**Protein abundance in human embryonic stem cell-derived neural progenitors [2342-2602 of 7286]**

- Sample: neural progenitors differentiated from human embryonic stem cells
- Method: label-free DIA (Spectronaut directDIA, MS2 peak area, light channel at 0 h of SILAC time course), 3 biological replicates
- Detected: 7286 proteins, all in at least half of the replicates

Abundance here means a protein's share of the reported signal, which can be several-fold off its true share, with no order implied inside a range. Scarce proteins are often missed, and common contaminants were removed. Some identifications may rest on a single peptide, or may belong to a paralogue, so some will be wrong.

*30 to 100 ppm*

- AAMP
- AARSD1
- ABCF3
- ABHD10
- ACAD9
- ACOT9
- ACP2
- ACTR10
- ACYP1
- ADAM10
- ADD3
- ADISSP
- AIDA
- AKAP17A
- AKAP8
- AMPH
- AP3M1
- ARF6
- ARID1B
- ARID2
- ARL2BP
- ARPC1B
- ASH2L
- ATAD2
- ATF1
- ATP6V0C
- ATP6V0D1
- ATP6V1F
- ATP6V1H
- BCL7C
- BROX
- BUD23
- C11orf68
- C9orf78
- CAST
- CBFB
- CCDC12
- CCDC50
- CCNK
- CDC123
- CDC20
- CEP41
- CHD1L
- CLPP
- CLUH
- CMAS
- CMTM3
- CMTR1
- CNOT10
- CNPY3
- COA6
- COG1
- COL11A1
- CPSF4
- CTR9
- CWC22
- CWC25
- CWC27
- CYC1
- DAP3
- DBNL
- DCAKD
- DCTN4
- DDRGK1
- DDX24
- DDX54
- DERL1
- DICER1
- DIMT1
- DLG1
- DNAJA3
- DNAJC19
- DOCK7
- DYNC2H1
- DYNLL1
- E2F5
- EEF1A2
- EHD1
- EIF2AK2
- EIF2B4
- EMC1
- ENO2
- EXOSC3
- FAM3C
- FBXO22
- FGFR2
- FNTB
- FTH1
- FTO
- GCA
- GEMIN5
- GLIPR2
- GLMN
- GM2A
- GNAO1
- GNG5
- GNPNAT1
- GOLPH3
- GOLT1B
- GPKOW
- GTF2A2
- GTF3C2
- HAX1
- HDDC2
- HDHD2
- HDHD5
- HEBP1
- HIP1
- HMBS
- HOXB1
- HOXD4
- IKBIP
- IMP3
- INTS1
- INTS10
- INTS3
- ISG15
- KIF22
- KNOP1
- LAMTOR5
- LANCL1
- LDAH
- LHPP
- LRRN1
- LSM14B
- LZIC
- M6PR
- MAP2K2
- MAPK14
- MAPKAPK2
- MAVS
- MCCC2
- MDP1
- MECP2
- MED11
- MED18
- METTL16
- MIA3
- MMTAG2
- MORF4L1
- MRPL14
- MRPL39
- MRPL9
- MRPS17
- MRPS18B
- MRPS28
- MRPS5
- MTMR14
- NDC80
- NDUFA9
- NDUFB1
- NDUFB5
- NDUFB9
- NELFA
- NIF3L1
- NIT2
- NLN
- NOB1
- NOPCHAP1
- NRCAM
- NRGN
- NSA2
- NUDT1
- NUDT16L1
- NUP214
- NUP37
- OARD1
- OSBP
- PAF1
- PAM16
- PARVA
- PCBP4
- PCCB
- PCLAF
- PCYT2
- PDXK
- PEF1
- PHC2
- PHYHIPL
- PICALM
- PIGS
- PITHD1
- PLOD1
- POC1B
- POFUT1
- POLDIP2
- PPIE
- PPIL3
- PPP2R5E
- PPWD1
- PRR36
- PTPN2
- PYCR1
- PYCR2
- RAB35
- RAB3GAP2
- RABIF
- RABL3
- RBFOX2
- RBM12B
- RBM15B
- RBMS1
- RCOR3
- REEP5
- RHOG
- RIDA
- RIF1
- RNF181
- RNF214
- RSRC2
- SDC2
- SEH1L
- SEPTIN3
- SHPK
- SHPRH
- SLC4A1AP
- SMAD2
- SORT1
- SPC24
- SPTBN2
- SRGAP3
- STAT5B
- STUB1
- SUPT6H
- SWAP70
- TAF9B
- TBC1D13
- TBCC
- TEAD1
- TERF2IP
- TFIP11
- THOC1
- THOC6
- TIMELESS
- TIMM50
- TIMM9
- TM9SF2
- TMEM11
- TMEM205
- TMX2
- TRAPPC5
- TRIM33
- TRIP13
- TTC4
- TXLNG
- UBE2E3
- UBFD1
- UBL4A
- UBQLN4
- UCHL5
- VAC14
- VPS13A
- VTI1B
- WIZ
- XRCC4
- ZC3H13
- ZCCHC8
- ZFP36L1
- ZFPL1
- ZMYM3
- ZNF219